**Cupriavidus necator Ferredoxin (H16_B0105)**

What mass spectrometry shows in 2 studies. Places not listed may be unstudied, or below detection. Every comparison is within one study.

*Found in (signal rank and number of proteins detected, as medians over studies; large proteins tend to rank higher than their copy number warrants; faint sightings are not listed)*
- cultured cells — no. 840 of 4100 (1 study)

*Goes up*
- Cupriavidus necator H16 strain 2071 autotrophic cultures | 5% CO2 vs 0.05% CO2 | 5.4-fold (n=3)

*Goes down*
- Cupriavidus necator H16 cells from substrate-limited chemostats | dilution rate 0.25 per h vs 0.05 per h, both fructose-limited | 18-fold (n=4)
- Cupriavidus necator H16 cells from substrate-limited chemostats | dilution rate 0.25 per h vs 0.05 per h, both formate-limited | 15-fold (n=4)